**Protein abundance in human A549 lung cells engineered for SARS-CoV-2 infection, mock-infected and infected cells combined [1-454 of 4541]**

A549 is a human lung adenocarcinoma cell line. Here it was modified so that SARS-CoV-2 can infect it efficiently. Mock-infected and virus-infected cultures were profiled together to give an overall picture of the cellular proteome, with viral proteins included in the search.

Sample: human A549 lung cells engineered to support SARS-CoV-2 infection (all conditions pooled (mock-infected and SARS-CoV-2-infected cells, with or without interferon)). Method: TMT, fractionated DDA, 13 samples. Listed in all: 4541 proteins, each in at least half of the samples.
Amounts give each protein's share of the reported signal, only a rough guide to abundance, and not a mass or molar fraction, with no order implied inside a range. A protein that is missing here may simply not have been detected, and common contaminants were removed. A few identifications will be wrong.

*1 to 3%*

| gene | protein name |
| --- | --- |
| AHNAK | Neuroblast differentiation-associated protein AHNAK |
| PLEC | Plectin |

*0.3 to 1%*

| gene | protein name |
| --- | --- |
| ACTG1 | Actin, cytoplasmic 2 |
| ACTN4 | Alpha-actinin-4 |
| AHNAK2 | Protein AHNAK2 |
| ALDH1A1 | Aldehyde dehydrogenase 1A1 |
| ANXA1 | Annexin A1 |
| ANXA2/ANXA2P2 | Annexin A2 |
| EEF1A1/EEF1A1P5 | Elongation factor 1-alpha 1 |
| EEF2 | Elongation factor 2 |
| ENO1 | Alpha-enolase |
| FLNA | Filamin-A |
| FLNB | Filamin-B |
| GAPDH | Glyceraldehyde-3-phosphate dehydrogenase |
| HSP90AA1 | Heat shock protein HSP 90-alpha |
| HSP90B1 | Endoplasmin |
| HSPA5 | Endoplasmic reticulum chaperone BiP |
| HSPA8 | Heat shock cognate 71 kDa protein |
| HSPD1 | 60 kDa heat shock protein, mitochondrial |
| KRT18 | Keratin, type I cytoskeletal 18 |
| KRT8 | Keratin, type II cytoskeletal 8 |
| MYH9 | Myosin-9 |
| PGK1 | Phosphoglycerate kinase 1 |
| PKM | Pyruvate kinase PKM |
| SPTAN1 | Spectrin alpha chain, non-erythrocytic 1 |
| SPTBN1 | Spectrin beta chain, non-erythrocytic 1 |
| TKT | Transketolase |
| VCP | Transitional endoplasmic reticulum ATPase |
| VIM | Vimentin |

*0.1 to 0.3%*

| gene name | protein |
| --- | --- |
| AARS1 | Alanine--tRNA ligase, cytoplasmic |
| ACE2 | Angiotensin-converting enzyme 2 |
| ACLY | ATP-citrate synthase |
| ACTA1/ACTC1/ACTG2/… | Actin, alpha skeletal muscle |
| ACTN1 | Alpha-actinin-1 |
| AGR2 | Anterior gradient protein 2 homolog |
| AKR1B1 | Aldo-keto reductase family 1 member B1 |
| AKR1B10 | Aldo-keto reductase family 1 member B10 |
| AKR1C2 | Aldo-keto reductase family 1 member C2 |
| AKR1C3 | Aldo-keto reductase family 1 member C3 |
| ALDH3A1 | Aldehyde dehydrogenase, dimeric NADP-preferring |
| ALDOA | Fructose-bisphosphate aldolase A |
| ANXA4 | Annexin A4 |
| ANXA5 | Annexin A5 |
| ATIC | Bifunctional purine biosynthesis protein ATIC |
| ATP2A2 | Sarcoplasmic/endoplasmic reticulum calcium ATPase 2 |
| ATP5F1A | ATP synthase F(1) complex subunit alpha, mitochondrial |
| ATP5F1B | ATP synthase F(1) complex subunit beta, mitochondrial |
| CALM3/CALM2/CALM1 | Calmodulin-3 |
| CALR | Calreticulin |
| CANX | Calnexin |
| CAP1 | Adenylyl cyclase-associated protein 1 |
| CAST | Calpastatin |
| CCT2 | T-complex protein 1 subunit beta |
| CCT3 | T-complex protein 1 subunit gamma |
| CCT4 | T-complex protein 1 subunit delta |
| CCT5 | T-complex protein 1 subunit epsilon |
| CCT7 | T-complex protein 1 subunit eta |
| CCT8 | T-complex protein 1 subunit theta |
| CFL1 | Cofilin-1 |
| CKAP4 | Cytoskeleton-associated protein 4 |
| CLTC | Clathrin heavy chain 1 |
| CTNNA1 | Catenin alpha-1 |
| DDX21 | Nucleolar RNA helicase 2 |
| DDX5 | Probable ATP-dependent RNA helicase DDX5 |
| DHX9 | ATP-dependent RNA helicase A |
| DPYSL2 | Dihydropyrimidinase-related protein 2 |
| DSTN | Destrin |
| DYNC1H1 | Cytoplasmic dynein 1 heavy chain 1 |
| EHD1 | EH domain-containing protein 1 |
| EIF3A | Eukaryotic translation initiation factor 3 subunit A |
| EIF4A1 | Eukaryotic initiation factor 4A-I |
| EIF5A/EIF5AL1 | Eukaryotic translation initiation factor 5A-1 |
| EPRS1 | Bifunctional glutamate/proline--tRNA ligase |
| EZR | Ezrin |
| FASN | Fatty acid synthase |
| FKBP4 | Peptidyl-prolyl cis-trans isomerase FKBP4 |
| G6PD | Glucose-6-phosphate 1-dehydrogenase |
| GDI2 | Rab GDP dissociation inhibitor beta |
| GPI | Glucose-6-phosphate isomerase |
| GSTP1 | Glutathione S-transferase P |
| H2BC12/H2BC12L | Histone H2B type 1-K |
| H4C1 | Histone H4 |
| HADHA | Trifunctional enzyme subunit alpha, mitochondrial |
| HDLBP | Vigilin |
| HMGB1/HMGB1P1 | High mobility group protein B1 |
| HNRNPA1/HNRNPA1L2/HNRNPA1L3 | Heterogeneous nuclear ribonucleoprotein A1 |
| HNRNPA2B1 | Heterogeneous nuclear ribonucleoproteins A2/B1 |
| HNRNPA3 | Heterogeneous nuclear ribonucleoprotein A3 |
| HNRNPC | Heterogeneous nuclear ribonucleoproteins C1/C2 |
| HNRNPD | Heterogeneous nuclear ribonucleoprotein D0 |
| HNRNPL | Heterogeneous nuclear ribonucleoprotein L |
| HNRNPM | Heterogeneous nuclear ribonucleoprotein M |
| HNRNPU | Heterogeneous nuclear ribonucleoprotein U |
| HSP90AB1 | Heat shock protein HSP 90-beta |
| HSPA1B/HSPA1A | Heat shock 70 kDa protein 1B |
| HSPA4 | Heat shock 70 kDa protein 4 |
| HSPA9 | Stress-70 protein, mitochondrial |
| HSPH1 | Heat shock protein 105 kDa |
| IQGAP1 | Ras GTPase-activating-like protein IQGAP1 |
| KIF5B | Kinesin-1 heavy chain |
| KRT19 | Keratin, type I cytoskeletal 19 |
| KRT7 | Keratin, type II cytoskeletal 7 |
| KTN1 | Kinectin |
| LDHA | L-lactate dehydrogenase A chain |
| LDHB | L-lactate dehydrogenase B chain |
| LMNA | Prelamin-A/C |
| LRPPRC | Leucine-rich PPR motif-containing protein, mitochondrial |
| MAP1B | Microtubule-associated protein 1B |
| MAP4 | Microtubule-associated protein 4 |
| MATR3 | Matrin-3 |
| MDH2 | Malate dehydrogenase, mitochondrial |
| MSN | Moesin |
| MTHFD1 | C-1-tetrahydrofolate synthase, cytoplasmic |
| MVP | Major vault protein |
| MYOF | Myoferlin |
| NAP1L1 | Nucleosome assembly protein 1-like 1 |
| NCL | Nucleolin |
| NME2 | Nucleoside diphosphate kinase B |
| NONO | Non-POU domain-containing octamer-binding protein |
| NPM1 | Nucleophosmin |
| NUMA1 | Nuclear mitotic apparatus protein 1 |
| P4HB | Protein disulfide-isomerase |
| PA2G4 | Proliferation-associated protein 2G4 |
| PABPC1/PABPC3 | Polyadenylate-binding protein 1 |
| PCBP1 | Poly(rC)-binding protein 1 |
| PDCD6IP | Programmed cell death 6-interacting protein |
| PDIA3 | Protein disulfide-isomerase A3 |
| PDIA4 | Protein disulfide-isomerase A4 |
| PEBP1 | Phosphatidylethanolamine-binding protein 1 |
| PFKP | ATP-dependent 6-phosphofructokinase, platelet type |
| PFN1 | Profilin-1 |
| PGAM1 | Phosphoglycerate mutase 1 |
| PGD | 6-phosphogluconate dehydrogenase, decarboxylating |
| PLS3 | Plastin-3 |
| PPA1 | Inorganic pyrophosphatase |
| PPIA | Peptidyl-prolyl cis-trans isomerase A |
| PPIB | Peptidyl-prolyl cis-trans isomerase B |
| PRDX1 | Peroxiredoxin-1 |
| PRDX6 | Peroxiredoxin-6 |
| PRKDC | DNA-dependent protein kinase catalytic subunit |
| PSMC3 | 26S proteasome regulatory subunit 6A |
| PYGB | Glycogen phosphorylase, brain form |
| RAN | GTP-binding nuclear protein Ran |
| RNH1 | Ribonuclease inhibitor |
| RPL10A | Large ribosomal subunit protein uL1 |
| RPL3 | Large ribosomal subunit protein uL3 |
| RPL4 | Large ribosomal subunit protein uL4 |
| RPL5 | Large ribosomal subunit protein uL18 |
| RPL7A | Large ribosomal subunit protein eL8 |
| RPS2 | Small ribosomal subunit protein uS5 |
| RPS3 | Small ribosomal subunit protein uS3 |
| RPS3A | Small ribosomal subunit protein eS1 |
| RPS4X | Small ribosomal subunit protein eS4, X isoform |
| RPS6 | Small ribosomal subunit protein eS6 |
| RPSA | Small ribosomal subunit protein uS2 |
| RRBP1 | Ribosome-binding protein 1 |
| RSL1D1 | Ribosomal L1 domain-containing protein 1 |
| SFPQ | Splicing factor, proline- and glutamine-rich |
| SND1 | Staphylococcal nuclease domain-containing protein 1 |
| SSB | Lupus La protein |
| STIP1 | Stress-induced-phosphoprotein 1 |
| SYNCRIP | Heterogeneous nuclear ribonucleoprotein Q |
| TAGLN2 | Transgelin-2 |
| TGM2 | Protein-glutamine gamma-glutamyltransferase 2 |
| TLN1 | Talin-1 |
| TMPO | Lamina-associated polypeptide 2, isoform alpha |
| TMSB4X | Thymosin beta-4 |
| TPI1 | Triosephosphate isomerase |
| TPM2 | Tropomyosin beta chain |
| TPR | Nucleoprotein TPR |
| TRIM28 | Transcription intermediary factor 1-beta |
| TUBA1C | Tubulin alpha-1C chain |
| TUBB4B | Tubulin beta-4B chain |
| TUFM | Elongation factor Tu, mitochondrial |
| TXN | Thioredoxin |
| TXNRD1 | Thioredoxin reductase 1, cytoplasmic |
| UBA1 | Ubiquitin-like modifier-activating enzyme 1 |
| UCHL1 | Ubiquitin carboxyl-terminal hydrolase isozyme L1 |
| UGDH | UDP-glucose 6-dehydrogenase |
| VCL | Vinculin |
| VDAC1 | Non-selective voltage-gated ion channel VDAC1 |
| WDR1 | WD repeat-containing protein 1 |
| XRCC6 | X-ray repair cross-complementing protein 6 |
| YWHAE | 14-3-3 protein epsilon |
| YWHAZ | 14-3-3 protein zeta/delta |

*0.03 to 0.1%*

| symbol | description | matched species |
| --- | --- | --- |
| ABCE1 | ATP-binding cassette sub-family E member 1 | Homo sapiens |
| ACIN1 | Apoptotic chromatin condensation inducer 1 | Homo sapiens |
| ACSL3 | Fatty acid CoA ligase Acsl3 | Homo sapiens |
| ACTR3 | Actin-related protein 3 | Homo sapiens |
| ADAR | Double-stranded RNA-specific adenosine deaminase | Homo sapiens |
| AHCY | Adenosylhomocysteinase | Homo sapiens |
| AIMP1 | Aminoacyl tRNA synthase complex-interacting multifunctional protein 1 | Homo sapiens |
| AKAP12 | A-kinase anchor protein 12 | Homo sapiens |
| ALDH18A1 | Delta-1-pyrroline-5-carboxylate synthase | Homo sapiens |
| ALDH2 | Aldehyde dehydrogenase, mitochondrial | Homo sapiens |
| ANP32B | Acidic leucine-rich nuclear phosphoprotein 32 family member B | Homo sapiens |
| ANXA11 | Annexin A11 | Homo sapiens |
| ANXA3 | Annexin A3 | Homo sapiens |
| AP2B1 | AP-2 complex subunit beta | Homo sapiens |
| APEX1 | DNA repair nuclease/redox regulator APEX1 | Homo sapiens |
| ARCN1 | Coatomer subunit delta | Homo sapiens |
| ARHGDIA | Rho GDP-dissociation inhibitor 1 | Homo sapiens |
| ASPH | Aspartyl/asparaginyl beta-hydroxylase | Homo sapiens |
| BASP1 | Brain acid soluble protein 1 | Homo sapiens |
| BLVRB | Flavin reductase (NADPH) | Homo sapiens |
| BTF3 | Transcription factor BTF3 | Homo sapiens |
| C1QBP | Complement component 1 Q subcomponent-binding protein, mitochondrial | Homo sapiens |
| CACYBP | Calcyclin-binding protein | Homo sapiens |
| CAD | Multifunctional protein CAD | Homo sapiens |
| CALD1 | Caldesmon | Homo sapiens |
| CALU | Calumenin | Homo sapiens |
| CAND1 | Cullin-associated NEDD8-dissociated protein 1 | Homo sapiens |
| CAPN2 | Calpain-2 catalytic subunit | Homo sapiens |
| CAPZB | F-actin-capping protein subunit beta | Homo sapiens |
| CAVIN1 | Caveolae-associated protein 1 | Homo sapiens |
| CBR1 | Carbonyl reductase [NADPH] 1 | Homo sapiens |
| CCT6A | T-complex protein 1 subunit zeta | Homo sapiens |
| CHORDC1 | Cysteine and histidine-rich domain-containing protein 1 | Homo sapiens |
| CKAP5 | Cytoskeleton-associated protein 5 | Homo sapiens |
| CLIC1 | Chloride intracellular channel protein 1 | Homo sapiens |
| CLIP1 | CAP-Gly domain-containing linker protein 1 | Homo sapiens |
| COPA | Coatomer subunit alpha | Homo sapiens |
| COPB1 | Coatomer subunit beta | Homo sapiens |
| CORO1C | Coronin-1C | Homo sapiens |
| COTL1 | Coactosin-like protein | Homo sapiens |
| CPLX2 | Complexin-2 | Homo sapiens |
| CSRP1 | Cysteine and glycine-rich protein 1 | Homo sapiens |
| CTTN | Src substrate cortactin | Homo sapiens |
| DCTN1 | Dynactin subunit 1 | Homo sapiens |
| DCTN2 | Dynactin subunit 2 | Homo sapiens |
| DDX1 | ATP-dependent RNA helicase DDX1 | Homo sapiens |
| DDX17 | Probable ATP-dependent RNA helicase DDX17 | Homo sapiens |
| DDX39B | Spliceosome RNA helicase DDX39B | Homo sapiens |
| DDX3X | ATP-dependent RNA helicase DDX3X | Homo sapiens |
| DDX46 | Probable ATP-dependent RNA helicase DDX46 | Homo sapiens |
| DLD | Dihydrolipoyl dehydrogenase, mitochondrial | Homo sapiens |
| DNAJA1 | DnaJ homolog subfamily A member 1 | Homo sapiens |
| DNAJC7 | DnaJ homolog subfamily C member 7 | Homo sapiens |
| DPYSL3 | Dihydropyrimidinase-related protein 3 | Homo sapiens |
| DSP | Desmoplakin | Homo sapiens |
| ECH1 | Delta(3,5)-Delta(2,4)-dienoyl-CoA isomerase, mitochondrial | Homo sapiens |
| EEA1 | Early endosome antigen 1 | Homo sapiens |
| EEF1B2 | Elongation factor 1-beta | Homo sapiens |
| EEF1D | Elongation factor 1-delta | Homo sapiens |
| EEF1G | Elongation factor 1-gamma | Homo sapiens |
| EFTUD2 | 116 kDa U5 small nuclear ribonucleoprotein component | Homo sapiens |
| EIF1 | Eukaryotic translation initiation factor 1 | Homo sapiens |
| EIF2S1 | Eukaryotic translation initiation factor 2 subunit 1 | Homo sapiens |
| EIF2S3/EIF2S3B | Eukaryotic translation initiation factor 2 subunit 3 | Homo sapiens |
| EIF3B | Eukaryotic translation initiation factor 3 subunit B | Homo sapiens |
| EIF3D | Eukaryotic translation initiation factor 3 subunit D | Homo sapiens |
| EIF4G1 | Eukaryotic translation initiation factor 4 gamma 1 | Homo sapiens |
| EIF4G2 | Eukaryotic translation initiation factor 4 gamma 2 | Homo sapiens |
| ETFA | Electron transfer flavoprotein subunit alpha, mitochondrial | Homo sapiens |
| FABP5 | Fatty acid-binding protein 5 | Homo sapiens |
| FH | Fumarate hydratase, mitochondrial | Homo sapiens |
| FKBP3 | Peptidyl-prolyl cis-trans isomerase FKBP3 | Homo sapiens |
| FSCN1 | Fascin | Homo sapiens |
| FUS | RNA-binding protein FUS | Homo sapiens |
| G3BP1 | Ras GTPase-activating protein-binding protein 1 | Homo sapiens |
| GANAB | Neutral alpha-glucosidase AB | Homo sapiens |
| GARS1 | Glycine--tRNA ligase | Homo sapiens |
| GART | Trifunctional purine biosynthetic protein adenosine-3 | Homo sapiens |
| GCN1 | Stalled ribosome sensor GCN1 | Homo sapiens |
| GLUD1/GLUD2 | Glutamate dehydrogenase 1, mitochondrial | Homo sapiens |
| GMPS | GMP synthase [glutamine-hydrolyzing] | Homo sapiens |
| GOT2 | Aspartate aminotransferase, mitochondrial | Homo sapiens |
| GSPT1 | Eukaryotic peptide chain release factor GTP-binding subunit ERF3A | Homo sapiens |
| GSR | Glutathione reductase, mitochondrial | Homo sapiens |
| H0YC42 | Tumor protein D52 | Homo sapiens |
| H1-3 | Histone H1.3 | Homo sapiens |
| H2AC7/H2AC14/H2AC12/… | Histone H2A type 1-D | Homo sapiens |
| HADHB | Trifunctional enzyme subunit beta, mitochondrial | Homo sapiens |
| HDGF | Hepatoma-derived growth factor | Homo sapiens |
| HNRNPAB | Heterogeneous nuclear ribonucleoprotein A/B | Homo sapiens |
| HNRNPF | Heterogeneous nuclear ribonucleoprotein F | Homo sapiens |
| HNRNPH1 | Heterogeneous nuclear ribonucleoprotein H | Homo sapiens |
| HNRNPK | Heterogeneous nuclear ribonucleoprotein K | Homo sapiens |
| HNRNPR | Heterogeneous nuclear ribonucleoprotein R | Homo sapiens |
| HNRNPUL1 | Heterogeneous nuclear ribonucleoprotein U-like protein 1 | Homo sapiens |
| HNRNPUL2 | Heterogeneous nuclear ribonucleoprotein U-like protein 2 | Homo sapiens |
| HSPA2 | Heat shock-related 70 kDa protein 2 | Homo sapiens |
| HSPB1 | Heat shock protein beta-1 | Homo sapiens |
| HUWE1 | E3 ubiquitin-protein ligase HUWE1 | Homo sapiens |
| HYOU1 | Hypoxia up-regulated protein 1 | Homo sapiens |
| IDH1 | Isocitrate dehydrogenase [NADP] cytoplasmic | Homo sapiens |
| IGF2BP1 | Insulin-like growth factor 2 mRNA-binding protein 1 | Homo sapiens |
| ILF3 | Interleukin enhancer-binding factor 3 | Homo sapiens |
| IMMT | MICOS complex subunit MIC60 | Homo sapiens |
| IMPDH2 | Inosine-5'-monophosphate dehydrogenase 2 | Homo sapiens |
| IPO5 | Importin-5 | Homo sapiens |
| ITGB1 | Integrin beta-1 | Homo sapiens |
| KHSRP | Far upstream element-binding protein 2 | Homo sapiens |
| KLC1 | Kinesin light chain 1 | Homo sapiens |
| KPNB1 | Importin subunit beta-1 | Homo sapiens |
| LARS1 | Leucine--tRNA ligase, cytoplasmic | Homo sapiens |
| LASP1 | LIM and SH3 domain protein 1 | Homo sapiens |
| LGALS1 | Galectin-1 | Homo sapiens |
| LMNB1 | Lamin-B1 | Homo sapiens |
| LMNB2 | Lamin-B2 | Homo sapiens |
| LRRC59 | Leucine-rich repeat-containing protein 59 | Homo sapiens |
| LTA4H | Leukotriene A-4 hydrolase | Homo sapiens |
| MACF1 | Microtubule actin crosslinking factor 1 | Homo sapiens |
| MACROH2A1 | Core histone macro-H2A.1 | Homo sapiens |
| MAPRE1 | Microtubule-associated protein RP/EB family member 1 | Homo sapiens |
| MARS1 | Methionine--tRNA ligase, cytoplasmic | Homo sapiens |
| MAT2A | S-adenosylmethionine synthase isoform type-2 | Homo sapiens |
| MCM2 | DNA replication licensing factor MCM2 | Homo sapiens |
| MCM3 | DNA replication licensing factor MCM3 | Homo sapiens |
| MCM4 | DNA replication licensing factor MCM4 | Homo sapiens |
| MCM7 | DNA replication licensing factor MCM7 | Homo sapiens |
| MDH1 | Malate dehydrogenase, cytoplasmic | Homo sapiens |
| METAP2 | Methionine aminopeptidase 2 | Homo sapiens |
| MKI67 | Proliferation marker protein Ki-67 | Homo sapiens |
| MYH10 | Myosin-10 | Homo sapiens |
| MYL12A/MYL12B/MYL9 | Myosin regulatory light chain 12A | Homo sapiens |
| MYL6 | Myosin light chain 6 | Homo sapiens |
| MYO1B | Unconventional myosin-Ib | Homo sapiens |
| MYO1C | Unconventional myosin-Ic | Homo sapiens |
| NACA | Nascent polypeptide-associated complex subunit alpha | Homo sapiens |
| NANS | N-acetylneuraminate-9-phosphate synthase | Homo sapiens |
| NARS1 | Asparagine--tRNA ligase, cytoplasmic | Homo sapiens |
| NDUFS1 | NADH-ubiquinone oxidoreductase 75 kDa subunit, mitochondrial | Homo sapiens |
| NIT2 | Omega-amidase NIT2 | Homo sapiens |
| NOP2 | 28S rRNA (cytosine(4447)-C(5))-methyltransferase | Homo sapiens |
| NPEPPS | Puromycin-sensitive aminopeptidase | Homo sapiens |
| NQO1 | NAD(P)H dehydrogenase [quinone] 1 | Homo sapiens |
| NSFL1C | NSFL1 cofactor p47 | Homo sapiens |
| NSUN2 | RNA cytosine C(5)-methyltransferase NSUN2 | Homo sapiens |
| NUDC | Nuclear migration protein nudC | Homo sapiens |
| PAICS | Bifunctional phosphoribosylaminoimidazole carboxylase/phosphoribosylaminoimidazole succinocarboxamide synthetase | Homo sapiens |
| PARK7 | Parkinson disease protein 7 | Homo sapiens |
| PARP1 | Poly [ADP-ribose] polymerase 1 | Homo sapiens |
| PCBP2 | Poly(rC) binding protein 2 | Homo sapiens |
| PCNA | Proliferating cell nuclear antigen | Homo sapiens |
| PDIA6 | Protein disulfide-isomerase A6 | Homo sapiens |
| PDLIM1 | PDZ and LIM domain protein 1 | Homo sapiens |
| PDLIM5 | PDZ and LIM domain protein 5 | Homo sapiens |
| PFAS | Phosphoribosylformylglycinamidine synthase | Homo sapiens |
| PHB1 | Prohibitin 1 | Homo sapiens |
| PHB2 | Prohibitin-2 | Homo sapiens |
| PLIN3 | Perilipin-3 | Homo sapiens |
| PPP2R1A | Serine/threonine-protein phosphatase 2A 65 kDa regulatory subunit A alpha isoform | Homo sapiens |
| PRDX5 | Peroxiredoxin-5, mitochondrial | Homo sapiens |
| PRPF8 | Pre-mRNA-processing-splicing factor 8 | Homo sapiens |
| PSMA1 | Proteasome subunit alpha type-1 | Homo sapiens |
| PSMA5 | Proteasome subunit alpha type-5 | Homo sapiens |
| PSMA6 | Proteasome subunit alpha type-6 | Homo sapiens |
| PSMA7 | Proteasome subunit alpha type-7 | Homo sapiens |
| PSMC1 | 26S proteasome regulatory subunit 4 | Homo sapiens |
| PSMC2 | 26S proteasome regulatory subunit 7 | Homo sapiens |
| PSMC4 | 26S proteasome regulatory subunit 6B | Homo sapiens |
| PSMC5 | 26S proteasome regulatory subunit 8 | Homo sapiens |
| PSMC6 | 26S proteasome regulatory subunit 10B | Homo sapiens |
| PSMD1 | 26S proteasome non-ATPase regulatory subunit 1 | Homo sapiens |
| PSMD3 | 26S proteasome non-ATPase regulatory subunit 3 | Homo sapiens |
| PSME1 | Proteasome activator complex subunit 1 | Homo sapiens |
| PTBP1 | Polypyrimidine tract-binding protein 1 | Homo sapiens |
| PTGES3 | Prostaglandin E synthase 3 | Homo sapiens |
| PUF60 | Poly(U)-binding-splicing factor PUF60 | Homo sapiens |
| RAB1A | Ras-related protein Rab-1A | Homo sapiens |
| RACK1 | Small ribosomal subunit protein RACK1 | Homo sapiens |
| RANBP1 | Ran-specific GTPase-activating protein | Homo sapiens |
| RANBP2 | E3 SUMO-protein ligase RanBP2 | Homo sapiens |
| RANGAP1 | Ran GTPase-activating protein 1 | Homo sapiens |
| RARS1 | Arginine--tRNA ligase, cytoplasmic | Homo sapiens |
| RBMX | RNA-binding motif protein, X chromosome | Homo sapiens |
| RCN1 | Reticulocalbin-1 | Homo sapiens |
| RDX | Radixin | Homo sapiens |
| rep | Replicase polyprotein 1ab | Severe acute respiratory syndrome coronavirus 2 |
| RPL10 | Large ribosomal subunit protein uL16 | Homo sapiens |
| RPL12 | Large ribosomal subunit protein uL11 | Homo sapiens |
| RPL13 | Large ribosomal subunit protein eL13 | Homo sapiens |
| RPL13A | Large ribosomal subunit protein uL13 | Homo sapiens |
| RPL17 | Large ribosomal subunit protein uL22 | Homo sapiens |
| RPL18A | Large ribosomal subunit protein eL20 | Homo sapiens |
| RPL21 | Large ribosomal subunit protein eL21 | Homo sapiens |
| RPL23 | Large ribosomal subunit protein uL14 | Homo sapiens |
| RPL23A | Large ribosomal subunit protein uL23 | Homo sapiens |
| RPL24 | Large ribosomal subunit protein eL24 | Homo sapiens |
| RPL32 | Large ribosomal subunit protein eL32 | Homo sapiens |
| RPL6 | Large ribosomal subunit protein eL6 | Homo sapiens |
| RPL7 | Large ribosomal subunit protein uL30 | Homo sapiens |
| RPL8 | Large ribosomal subunit protein uL2 | Homo sapiens |
| RPL9 | Large ribosomal subunit protein uL6 | Homo sapiens |
| RPLP0 | Large ribosomal subunit protein uL10 | Homo sapiens |
| RPLP2 | Large ribosomal subunit protein P2 | Homo sapiens |
| RPN1 | Dolichyl-diphosphooligosaccharide--protein glycosyltransferase subunit 1 | Homo sapiens |
| RPS10 | Small ribosomal subunit protein eS10 | Homo sapiens |
| RPS11 | Small ribosomal subunit protein uS17 | Homo sapiens |
| RPS12 | Small ribosomal subunit protein eS12 | Homo sapiens |
| RPS13 | Small ribosomal subunit protein uS15 | Homo sapiens |
| RPS17 | Small ribosomal subunit protein eS17 | Homo sapiens |
| RPS19 | Small ribosomal subunit protein eS19 | Homo sapiens |
| RPS24 | Small ribosomal subunit protein eS24 | Homo sapiens |
| RPS27A | Ubiquitin-ribosomal protein eS31 fusion protein | Homo sapiens |
| RPS7 | Small ribosomal subunit protein eS7 | Homo sapiens |
| RPS8 | Small ribosomal subunit protein eS8 | Homo sapiens |
| RPS9 | Small ribosomal subunit protein uS4 | Homo sapiens |
| RTCB | RNA-splicing ligase RtcB homolog | Homo sapiens |
| RTRAF | RNA transcription, translation and transport factor protein | Homo sapiens |
| RUVBL1 | RuvB-like 1 | Homo sapiens |
| RUVBL2 | RuvB-like 2 | Homo sapiens |
| S | Spike glycoprotein | Severe acute respiratory syndrome coronavirus 2 |
| S100A10 | Protein S100-A10 | Homo sapiens |
| SAE1 | SUMO-activating enzyme subunit 1 | Homo sapiens |
| SEPTIN2 | Septin-2 | Homo sapiens |
| SEPTIN7 | Septin-7 | Homo sapiens |
| SEPTIN9 | Septin-9 | Homo sapiens |
| SERBP1 | SERPINE1 mRNA-binding protein 1 | Homo sapiens |
| SERPINB1 | Leukocyte elastase inhibitor | Homo sapiens |
| SERPINH1 | Serpin H1 | Homo sapiens |
| SET | Protein SET | Homo sapiens |
| SF3B2 | Splicing factor 3B subunit 2 | Homo sapiens |
| SFN | 14-3-3 protein sigma | Homo sapiens |
| SH3KBP1 | SH3 domain-containing kinase-binding protein 1 | Homo sapiens |
| SHMT2 | Serine hydroxymethyltransferase, mitochondrial | Homo sapiens |
| SLC25A5 | ADP/ATP translocase 2 | Homo sapiens |
| SLC3A2 | Amino acid transporter heavy chain SLC3A2 | Homo sapiens |
| SMC1A | Structural maintenance of chromosomes protein 1A | Homo sapiens |
| SMC2 | Structural maintenance of chromosomes protein 2 | Homo sapiens |
| SNRNP200 | U5 small nuclear ribonucleoprotein 200 kDa helicase | Homo sapiens |
| SOD2 | Superoxide dismutase [Mn], mitochondrial | Homo sapiens |
| SPR | Sepiapterin reductase | Homo sapiens |
| SQOR | Sulfide:quinone oxidoreductase, mitochondrial | Homo sapiens |
| SRP72 | Signal recognition particle subunit SRP72 | Homo sapiens |
| ST13/ST13P5/ST13P4 | Hsc70-interacting protein | Homo sapiens |
| STRAP | Serine-threonine kinase receptor-associated protein | Homo sapiens |
| SUPT16H | FACT complex subunit SPT16 | Homo sapiens |
| TALDO1 | Transaldolase | Homo sapiens |
| TARS1 | Threonine--tRNA ligase 1, cytoplasmic | Homo sapiens |
| TCOF1 | Treacle protein | Homo sapiens |
| TCP1 | T-complex protein 1 subunit alpha | Homo sapiens |
| TJP1 | Tight junction protein 1 | Homo sapiens |
| TMOD3 | Tropomodulin-3 | Homo sapiens |
| TMSB10 | Thymosin beta-10 | Homo sapiens |
| TNS3 | Tensin-3 | Homo sapiens |
| TOP2A | DNA topoisomerase 2-alpha | Homo sapiens |
| TPM3 | Tropomyosin 3 | Homo sapiens |
| TPM4 | Tropomyosin alpha-4 chain | Homo sapiens |
| TPT1 | Translationally-controlled tumor protein | Homo sapiens |
| TUBA1B | Tubulin alpha-1B chain | Homo sapiens |
| TUBB | Tubulin beta chain | Homo sapiens |
| TUBB3 | Tubulin beta-3 chain | Homo sapiens |
| UBA2 | SUMO-activating enzyme subunit 2 | Homo sapiens |
| UQCRC1 | Cytochrome b-c1 complex subunit 1, mitochondrial | Homo sapiens |
| UQCRC2 | Cytochrome b-c1 complex subunit 2, mitochondrial | Homo sapiens |
| USP5 | Ubiquitin carboxyl-terminal hydrolase 5 | Homo sapiens |
| VDAC2 | Non-selective voltage-gated ion channel VDAC2 | Homo sapiens |
| XRCC5 | X-ray repair cross-complementing protein 5 | Homo sapiens |
| YARS1 | Tyrosine--tRNA ligase, cytoplasmic | Homo sapiens |
| YBX1 | Y-box-binding protein 1 | Homo sapiens |
| YWHAG | 14-3-3 protein gamma | Homo sapiens |
| YWHAQ | 14-3-3 protein theta | Homo sapiens |

Alongside cytoskeletal and glycolytic proteins, the aldo-keto reductases AKR1B10 and AKR1C3 and ALDH1A1 rank high. This fits the strong NRF2-driven detoxification programme typical of A549 cells. The viral nucleoprotein N ranks among the most abundant proteins because infected cultures are included.